== Danio rerio Queuine tRNA-ribosyltransferase catalytic subunit 1 (qtrt1) ==

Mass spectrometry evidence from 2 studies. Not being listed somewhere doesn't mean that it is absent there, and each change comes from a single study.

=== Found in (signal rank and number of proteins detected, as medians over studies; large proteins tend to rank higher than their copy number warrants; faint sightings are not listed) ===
PAC2 cells  rank 3600 of 6400 (1 study)
embryo  rank 4700 of 7700 (1 study)

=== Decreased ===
day 14 (stationary phase) vs day 8 (exponential phase) — zebrafish PAC2 embryonic cell line cultured cells — 1.6x (n=4)
day 28 (late stationary phase) vs day 4 (early exponential phase) — zebrafish PAC2 embryonic cell line cultured cells — 2.7x (n=3)
day 18 (early stationary phase) vs day 7 (mid-exponential phase) — zebrafish PAC2 embryonic cell line cultured cells — 2x (n=3)